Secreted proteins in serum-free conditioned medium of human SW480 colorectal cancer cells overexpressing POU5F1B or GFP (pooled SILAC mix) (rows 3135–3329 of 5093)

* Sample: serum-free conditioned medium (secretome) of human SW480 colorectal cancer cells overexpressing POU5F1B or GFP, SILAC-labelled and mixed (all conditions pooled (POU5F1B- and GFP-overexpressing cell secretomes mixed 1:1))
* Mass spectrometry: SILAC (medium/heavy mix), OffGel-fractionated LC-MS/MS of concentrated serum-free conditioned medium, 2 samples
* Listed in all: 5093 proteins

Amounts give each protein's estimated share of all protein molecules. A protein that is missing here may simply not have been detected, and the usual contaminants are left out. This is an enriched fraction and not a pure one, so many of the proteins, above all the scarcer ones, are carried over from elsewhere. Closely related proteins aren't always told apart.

rank,gene,protein_id,protein_name,share (ppm),seen_in,usual_location
3135,NSMCE3,Q96MG7,Non-structural maintenance of chromosomes element 3 homolog,2.2,1/2,cytoplasm and nucleus
3136,SEPTIN10,Q9P0V9,Septin-10,2.2,2/2,cytoplasm and cytoskeleton
3137,NCBP2,P52298,Nuclear cap-binding protein subunit 2,2.2,2/2,nucleus and cytoplasm
3138,LEF1,Q9UJU2,Lymphoid enhancer-binding factor 1,2.2,2/2,nucleus
3139,LRP6,O75581,Low-density lipoprotein receptor-related protein 6,2.2,2/2,cell membrane and endoplasmic reticulum
3140,DCTN6,O00399,Dynactin subunit 6,2.2,2/2,cytoplasm and cytoskeleton
3141,DRG1,Q9Y295,Developmentally-regulated GTP-binding protein 1,2.2,2/2,nucleus and cytoplasm
3142,XYLB,O75191,Xylulose kinase,2.2,2/2,
3143,DDX39A,O00148,ATP-dependent RNA helicase DDX39A,2.2,2/2,nucleus and cytoplasm
3144,FSD1,Q9BTV5,Fibronectin type III and SPRY domain-containing protein 1,2.1,2/2,cytoplasm and cytoskeleton
3145,PXN,P49023,Paxillin,2.1,2/2,cytoplasm and cytoskeleton
3146,LAMTOR3,Q9UHA4,Ragulator complex protein LAMTOR3,2.1,2/2,late endosome membrane
3147,WDR43,Q15061,WD repeat-containing protein 43,2.1,2/2,nucleus and nucleolus
3148,KLC4,Q9NSK0,Kinesin light chain 4,2.1,2/2,cytoplasm and cytoskeleton
3149,CASC3,O15234,Protein CASC3,2.1,2/2,cytoplasm and perinuclear region
3150,LDAH,Q9H6V9,Lipid droplet-associated hydrolase,2.1,2/2,lipid droplet and endoplasmic reticulum
3151,NUDT16L1,Q9BRJ7,Tudor-interacting repair regulator protein,2.1,2/2,nucleus
3152,BICD2,Q8TD16,Protein bicaudal D homolog 2,2.1,2/2,Golgi and cytoplasm
3153,RAB11FIP1,Q6WKZ4,Rab11 family-interacting protein 1,2.1,1/2,recycling endosome and cytoplasmic vesicle
3154,CAPN7,Q9Y6W3,Calpain-7,2.1,2/2,nucleus
3155,LYG2,Q86SG7,Lysozyme g-like protein 2,2.1,2/2,secreted
3156,TAX1BP1,Q86VP1,Tax1-binding protein 1,2.1,2/2,cytoplasm and mitochondrion
3157,COL21A1,Q96P44,Collagen alpha-1(XXI) chain,2.1,2/2,secreted and extracellular space
3158,CHM,P24386,Rab proteins geranylgeranyltransferase component A 1,2.1,2/2,cytoplasm and cytosol
3159,DDX46,Q7L014,Probable ATP-dependent RNA helicase DDX46,2.1,2/2,nucleus and cajal body
3160,FEN1,P39748,Flap endonuclease 1,2.1,2/2,nucleus and nucleolus
3161,USP47,Q96K76,Ubiquitin carboxyl-terminal hydrolase 47,2.1,2/2,cytoplasm
3162,PHLDB2,Q86SQ0,Pleckstrin homology-like domain family B member 2,2.1,2/2,cytoplasm and cell cortex
3163,CYC1,P08574,"Cytochrome c1, heme protein, mitochondrial",2.1,2/2,mitochondrion
3164,RAB5A,P20339,Ras-related protein Rab-5A,2.1,2/2,cell membrane and early endosome membrane
3165,FAM118B,Q9BPY3,Protein FAM118B,2.1,1/2,nucleus and cajal body
3166,MTM1,Q13496,Myotubularin,2.1,2/2,cytoplasm and cell membrane
3167,MYH10,P35580,Myosin-10,2.1,2/2,cell projection and lamellipodium
3168,SERINC5,Q86VE9,Serine incorporator 5,2.1,2/2,cell membrane and cytoplasm
3169,SLBP,Q14493,Histone RNA hairpin-binding protein,2.1,1/2,cytoplasm and nucleus
3170,NUP214,P35658,Nuclear pore complex protein Nup214,2.1,2/2,nucleus and nuclear pore complex
3171,RNF113A,O15541,E3 ubiquitin-protein ligase RNF113A,2.1,2/2,nucleus
3172,FCGBP,Q9Y6R7,IgGFc-binding protein,2.1,2/2,secreted
3173,METRN,Q9UJH8,Meteorin,2.1,2/2,secreted
3174,GLTP,Q9NZD2,Glycolipid transfer protein,2.1,2/2,cytoplasm
3175,SNW1,Q13573,SNW domain-containing protein 1,2.1,2/2,nucleus
3176,TXNRD3,Q86VQ6,Thioredoxin reductase 3,2.1,2/2,cytoplasm and nucleus
3177,PLCG1,P19174,"1-phosphatidylinositol 4,5-bisphosphate phosphodiesterase gamma-1",2.1,2/2,cell projection and lamellipodium
3178,CHGB,P05060,Secretogranin-1,2.1,2/2,secreted
3179,PRPF40A,O75400,Pre-mRNA-processing factor 40 homolog A,2.1,2/2,nucleus
3180,OCRL,Q01968,Inositol polyphosphate 5-phosphatase OCRL,2.1,2/2,cytoplasmic vesicle and phagosome membrane
3181,U2SURP,O15042,U2 snRNP-associated SURP motif-containing protein,2.1,2/2,nucleus
3182,ZFR,Q96KR1,Zinc finger RNA-binding protein,2,2/2,nucleus and cytoplasm
3183,AAR2,Q9Y312,Protein AAR2 homolog,2,2/2,
3184,STEEP1,Q9H5V9,STING ER exit protein,2,2/2,cytoplasm and endoplasmic reticulum
3185,SLC4A1AP,Q9BWU0,Kanadaptin,2,2/2,nucleus and cytoplasm
3186,NOSIP,Q9Y314,Nitric oxide synthase-interacting protein,2,2/2,cytoplasm and nucleus
3187,EPS15L1,Q9UBC2,Epidermal growth factor receptor substrate 15-like 1,2,2/2,cell membrane and nucleus
3188,UBR4,Q5T4S7,E3 ubiquitin-protein ligase UBR4,2,2/2,cytoplasm and cytoskeleton
3189,NDUFA2,O43678,NADH dehydrogenase [ubiquinone] 1 alpha subcomplex subunit 2,2,1/2,mitochondrion
3190,ELP2,Q6IA86,Elongator complex protein 2,2,2/2,cytoplasm and nucleus
3191,MYO5A,Q9Y4I1,Unconventional myosin-Va,2,2/2,
3192,THSD1,Q9NS62,Thrombospondin type-1 domain-containing protein 1,2,2/2,endosome membrane and cell junction
3193,ATXN3,P54252,Ataxin-3,2,2/2,nucleus and lysosome
3194,NRAS,P01111,GTPase NRas,2,2/2,cell membrane and Golgi
3195,NDUFA8,P51970,NADH dehydrogenase [ubiquinone] 1 alpha subcomplex subunit 8,2,2/2,mitochondrion
3196,SEMA3C,Q99985,Semaphorin-3C,2,2/2,secreted
3197,VCAN,P13611,Versican core protein,2,2/2,secreted and extracellular space
3198,VAT1L,Q9HCJ6,Synaptic vesicle membrane protein VAT-1 homolog-like,2,1/2,
3199,LIPG,Q9Y5X9,Endothelial lipase,2,2/2,secreted
3200,ATP5F1D,P30049,"ATP synthase F(1) complex subunit delta, mitochondrial",2,1/2,mitochondrion
3201,SASH1,O94885,SAM and SH3 domain-containing protein 1,2,2/2,cytoplasm
3202,TMED10,P49755,Transmembrane emp24 domain-containing protein 10,2,2/2,endoplasmic reticulum and Golgi
3203,IMMT,Q16891,MICOS complex subunit MIC60,2,2/2,mitochondrion
3204,C19orf53,Q9UNZ5,Leydig cell tumor 10 kDa protein homolog,2,1/2,
3205,AP3D1,O14617,AP-3 complex subunit delta-1,2,2/2,cytoplasm and Golgi
3206,NXPE3,Q969Y0,NXPE family member 3,2,2/2,secreted
3207,VPS39,Q96JC1,Vam6/Vps39-like protein,2,1/2,cytoplasm and lysosome
3208,SRD5A1,P18405,3-oxo-5-alpha-steroid 4-dehydrogenase 1,2,1/2,microsome membrane and endoplasmic reticulum
3209,RMDN1,Q96DB5,Regulator of microtubule dynamics protein 1,2,2/2,cytoplasm and cytoskeleton
3210,PON2,Q15165,Serum paraoxonase/arylesterase 2,2,2/2,membrane
3211,SPECC1L,Q69YQ0,Cytospin-A,2,2/2,cytoplasm and cytoskeleton
3212,SOWAHC,Q53LP3,Ankyrin repeat domain-containing protein SOWAHC,2,2/2,
3213,ABHD11,Q8NFV4,sn-1-specific diacylglycerol lipase ABHD11,2,2/2,mitochondrion
3214,PHF2,O75151,Lysine-specific demethylase PHF2,1.9,2/2,nucleus and nucleolus
3215,BPNT2,Q9NX62,"Golgi-resident adenosine 3',5'-bisphosphate 3'-phosphatase",1.9,2/2,Golgi
3216,MGAT4B,Q9UQ53,"Alpha-1,3-mannosyl-glycoprotein 4-beta-N-acetylglucosaminyltransferase B",1.9,2/2,Golgi
3217,MDP1,Q86V88,Magnesium-dependent phosphatase 1,1.9,2/2,
3218,FLII,Q13045,Protein flightless-1 homolog,1.9,2/2,nucleus and cytoplasm
3219,SLC6A6,P31641,Sodium- and chloride-dependent taurine transporter,1.9,1/2,cell membrane
3220,KIAA0319L,Q8IZA0,Dyslexia-associated protein KIAA0319-like protein,1.9,2/2,cytoplasmic granule membrane and Golgi
3221,GLRX2,Q9NS18,"Glutaredoxin-2, mitochondrial",1.9,2/2,mitochondrion and nucleus
3222,DHRS11,Q6UWP2,Dehydrogenase/reductase SDR family member 11,1.9,2/2,secreted
3223,RTTN,Q86VV8,Rotatin,1.9,1/2,cytoplasm and cytoskeleton
3224,UNG,P13051,Uracil-DNA glycosylase,1.9,2/2,mitochondrion and nucleus
3225,ZBTB7B,O15156,Zinc finger and BTB domain-containing protein 7B,1.9,2/2,nucleus
3226,WIPF2,Q8TF74,WAS/WASL-interacting protein family member 2,1.9,2/2,cytoplasm and cytoskeleton
3227,SRSF11,Q05519,Serine/arginine-rich splicing factor 11,1.9,2/2,nucleus
3228,POLE3,Q9NRF9,DNA polymerase epsilon subunit 3,1.9,1/2,nucleus
3229,DPF2,Q92785,Zinc finger protein ubi-d4,1.9,1/2,nucleus and cytoplasm
3230,LYRM2,Q9NU23,LYR motif-containing protein 2,1.9,1/2,mitochondrion
3231,GSTK1,Q9Y2Q3,Glutathione S-transferase kappa 1,1.9,2/2,peroxisome
3232,GAS2,O43903,Growth arrest-specific protein 2,1.9,2/2,cytoplasm and cytoskeleton
3233,TADA3,O75528,Transcriptional adapter 3,1.9,2/2,nucleus
3234,TANC1,Q9C0D5,Protein TANC1,1.9,1/2,postsynaptic density
3235,INIP,Q9NRY2,SOSS complex subunit C,1.9,2/2,nucleus
3236,LUC7L3,O95232,Luc7-like protein 3,1.9,2/2,nucleus
3237,BUD23,O43709,18S rRNA (guanine-N(7))-methyltransferase,1.9,1/2,nucleus and nucleoplasm
3238,MLST8,Q9BVC4,Target of rapamycin complex subunit LST8,1.9,2/2,lysosome and cytoplasm
3239,RBM25,P49756,RNA-binding protein 25,1.9,2/2,nucleus and cytoplasm
3240,KIFBP,Q96EK5,KIF-binding protein,1.9,2/2,cytoplasm and cytoskeleton
3241,UNC45A,Q9H3U1,Protein unc-45 homolog A,1.9,2/2,cytoplasm and perinuclear region
3242,LGALS9,O00182,Galectin-9,1.9,1/2,cytoplasm and nucleus
3243,NHLRC2,Q8NBF2,NHL repeat-containing protein 2,1.9,2/2,cytoplasm and cytosol
3244,IVD,P26440,"Isovaleryl-CoA dehydrogenase, mitochondrial",1.8,2/2,mitochondrion
3245,COL6A6,A6NMZ7,Collagen alpha-6(VI) chain,1.8,2/2,secreted and extracellular space
3246,ITFG2,Q969R8,KICSTOR complex protein ITFG2,1.8,2/2,lysosome
3247,SYAP1,Q96A49,Synapse-associated protein 1,1.8,2/2,cytoplasm and perinuclear region
3248,PCCA,P05165,"Propionyl-CoA carboxylase alpha chain, mitochondrial",1.8,2/2,mitochondrion
3249,ARL8B,Q9NVJ2,ADP-ribosylation factor-like protein 8B,1.8,1/2,late endosome membrane and lysosome
3250,SUCLG1,P53597,"Succinate--CoA ligase [ADP/GDP-forming] subunit alpha, mitochondrial",1.8,2/2,mitochondrion
3251,ADPGK,Q9BRR6,ADP-dependent glucokinase,1.8,2/2,secreted
3252,LYPLA1,O75608,Acyl-protein thioesterase 1,1.8,2/2,cytoplasm and cell membrane
3253,SCAND1,P57086,SCAN domain-containing protein 1,1.8,2/2,nucleus
3254,ATXN10,Q9UBB4,Ataxin-10,1.8,2/2,cytoplasm and perinuclear region
3255,LRPPRC,P42704,"Leucine-rich PPR motif-containing protein, mitochondrial",1.8,2/2,mitochondrion and nucleus
3256,DOCK9,Q9BZ29,Dedicator of cytokinesis protein 9,1.8,2/2,endomembrane system
3257,SRPK2,P78362,SRSF protein kinase 2,1.8,2/2,cytoplasm and nucleus
3258,POLR1B,Q9H9Y6,DNA-directed RNA polymerase I subunit RPA2,1.8,2/2,nucleus and nucleolus
3259,PIGN,O95427,GPI ethanolamine phosphate transferase 1,1.8,1/2,endoplasmic reticulum
3260,KIF3B,O15066,Kinesin-like protein KIF3B,1.8,2/2,cytoplasm and cytoskeleton
3261,RALB,P11234,Ras-related protein Ral-B,1.8,2/2,cell membrane and midbody
3262,CRNKL1,Q9BZJ0,Crooked neck-like protein 1,1.8,2/2,nucleus
3263,CDK17,Q00537,Cyclin-dependent kinase 17,1.8,1/2,
3264,DDOST,P39656,Dolichyl-diphosphooligosaccharide--protein glycosyltransferase 48 kDa subunit,1.8,2/2,endoplasmic reticulum
3265,IGFBP1,P08833,Insulin-like growth factor-binding protein 1,1.8,2/2,secreted
3266,UBE2Z,Q9H832,Ubiquitin-conjugating enzyme E2 Z,1.8,2/2,cytoplasm and nucleus
3267,INTS13,Q9NVM9,Integrator complex subunit 13,1.8,2/2,nucleus and cytoplasm
3268,POP1,Q99575,Ribonucleases P/MRP protein subunit POP1,1.8,2/2,nucleus and nucleolus
3269,NMD3,Q96D46,60S ribosomal export protein NMD3,1.7,2/2,cytoplasm and nucleus
3270,LRATD2,Q96KN1,Protein LRATD2,1.7,2/2,
3271,DPP8,Q6V1X1,Dipeptidyl peptidase 8,1.7,2/2,cytoplasm
3272,PTAR1,Q7Z6K3,Protein prenyltransferase alpha subunit repeat-containing protein 1,1.7,1/2,
3273,YTHDF3,Q7Z739,YTH domain-containing family protein 3,1.7,2/2,cytoplasm and cytosol
3274,PRIM1,P49642,DNA primase small subunit,1.7,2/2,
3275,UXS1,Q8NBZ7,UDP-glucuronic acid decarboxylase 1,1.7,2/2,Golgi
3276,FJX1,Q86VR8,Four-jointed box protein 1,1.7,2/2,secreted
3277,SLC7A6OS,Q96CW6,Probable RNA polymerase II nuclear localization protein SLC7A6OS,1.7,2/2,cytoplasm and nucleus
3278,SULT1E1,P49888,Sulfotransferase 1E1,1.7,1/2,cytoplasm and cytosol
3279,POLDIP3,Q9BY77,Polymerase delta-interacting protein 3,1.7,2/2,nucleus and cytoplasm
3280,WNK1,Q9H4A3,Serine/threonine-protein kinase WNK1,1.7,2/2,cytoplasm and nucleus
3281,C1orf50,Q9BV19,Uncharacterized protein C1orf50,1.7,1/2,
3282,STX10,O60499,Syntaxin-10,1.7,2/2,Golgi
3283,COPS7A,Q9UBW8,COP9 signalosome complex subunit 7a,1.7,2/2,cytoplasm and nucleus
3284,RYBP,Q8N488,RING1 and YY1-binding protein,1.7,2/2,nucleus and cytoplasm
3285,COL5A2,P05997,Collagen alpha-2(V) chain,1.7,2/2,secreted and extracellular space
3286,TANC2,Q9HCD6,Protein TANC2,1.7,1/2,cell projection and dendritic spine
3287,GPATCH4,Q5T3I0,G patch domain-containing protein 4,1.7,2/2,
3288,DNM2,P50570,Dynamin-2,1.7,2/2,cytoplasm and cytoskeleton
3289,DNAJB2,P25686,DnaJ homolog subfamily B member 2,1.7,2/2,cytoplasm and nucleus
3290,CX3CL1,P78423,Fractalkine,1.7,1/2,cell membrane and secreted
3291,ZC3HAV1,Q7Z2W4,Zinc finger CCCH-type antiviral protein 1,1.7,2/2,cytoplasm and nucleus
3292,HIP1,O00291,Huntingtin-interacting protein 1,1.7,2/2,cytoplasm and nucleus
3293,ZNF593,O00488,Zinc finger protein 593,1.7,2/2,nucleus and nucleolus
3294,TRIP12,Q14669,E3 ubiquitin-protein ligase TRIP12,1.7,2/2,nucleus and nucleoplasm
3295,TMEM59,Q9BXS4,Transmembrane protein 59,1.7,2/2,late endosome membrane and lysosome
3296,SCAMP2,O15127,Secretory carrier-associated membrane protein 2,1.7,2/2,Golgi and recycling endosome membrane
3297,ECPAS,Q5VYK3,Proteasome adapter and scaffold protein ECM29,1.7,2/2,endoplasmic reticulum and endosome
3298,TRAPPC6B,Q86SZ2,Trafficking protein particle complex subunit 6B,1.7,2/2,Golgi and endoplasmic reticulum
3299,AFMID,Q63HM1,Kynurenine formamidase,1.7,2/2,cytoplasm and cytosol
3300,SEC16A,O15027,Protein transport protein Sec16A,1.7,2/2,endoplasmic reticulum and Golgi
3301,KLHDC4,Q8TBB5,Kelch domain-containing protein 4,1.7,2/2,
3302,CA9,Q16790,Carbonic anhydrase 9,1.7,2/2,nucleus and nucleolus
3303,DBH,P09172,Dopamine beta-hydroxylase,1.7,1/2,cytoplasmic vesicle and secretory vesicle lumen
3304,WASF2,Q9Y6W5,Actin-binding protein WASF2,1.7,2/2,cytoplasm and cytoskeleton
3305,ARRB1,P49407,Beta-arrestin-1,1.7,1/2,cytoplasm and nucleus
3306,BOP1,Q14137,Ribosome biogenesis protein BOP1,1.6,2/2,nucleus and nucleolus
3307,XPNPEP3,Q9NQH7,Xaa-Pro aminopeptidase 3,1.6,2/2,mitochondrion and cytoplasm
3308,ITCH,Q96J02,E3 ubiquitin-protein ligase Itchy homolog,1.6,2/2,cell membrane and cytoplasm
3309,CDON,Q4KMG0,Cell adhesion molecule-related/down-regulated by oncogenes,1.6,2/2,cell membrane
3310,TRIM16,O95361,Tripartite motif-containing protein 16,1.6,2/2,cytoplasm
3311,WDR75,Q8IWA0,WD repeat-containing protein 75,1.6,2/2,nucleus and nucleolus
3312,ESYT2,A0FGR8,Extended synaptotagmin-2,1.6,2/2,cell membrane and endoplasmic reticulum
3313,CKM,P06732,Creatine kinase M-type,1.6,2/2,cytoplasm
3314,ZFP91,Q96JP5,E3 ubiquitin-protein ligase ZFP91,1.6,2/2,nucleus
3315,FYN,P06241,Tyrosine-protein kinase Fyn,1.6,2/2,cytoplasm and nucleus
3316,WDR26,Q9H7D7,WD repeat-containing protein 26,1.6,2/2,cytoplasm and nucleus
3317,TENT4B,Q8NDF8,Terminal nucleotidyltransferase 4B,1.6,2/2,nucleus and nucleolus
3318,CTBP1,Q13363,C-terminal-binding protein 1,1.6,2/2,cytoplasm and nucleus
3319,PTPN2,P17706,Tyrosine-protein phosphatase non-receptor type 2,1.6,2/2,endoplasmic reticulum and nucleus
3320,NOL11,Q9H8H0,Nucleolar protein 11,1.6,2/2,nucleus and nucleolus
3321,AP1M2,Q9Y6Q5,AP-1 complex subunit mu-2,1.6,2/2,Golgi and cytoplasmic vesicle
3322,ZNF830,Q96NB3,Zinc finger protein 830,1.6,2/2,nucleus and chromosome
3323,TRIM47,Q96LD4,E3 ubiquitin-protein ligase TRIM47,1.6,2/2,cytoplasm and nucleus
3324,NT5C3A,Q9H0P0,Cytosolic 5'-nucleotidase 3A,1.6,2/2,cytoplasm and endoplasmic reticulum
3325,NCK1,P16333,SH2/SH3 adapter protein NCK1,1.6,2/2,cytoplasm and endoplasmic reticulum
3326,DVL2,O14641,Segment polarity protein dishevelled homolog DVL-2,1.6,2/2,cell membrane and cytoplasm
3327,IGF2BP1,Q9NZI8,Insulin-like growth factor 2 mRNA-binding protein 1,1.6,2/2,nucleus and cytoplasm
3328,CUL9,Q8IWT3,Cullin-9,1.6,2/2,cytoplasm
3329,CPSF2,Q9P2I0,Cleavage and polyadenylation specificity factor subunit 2,1.6,2/2,nucleus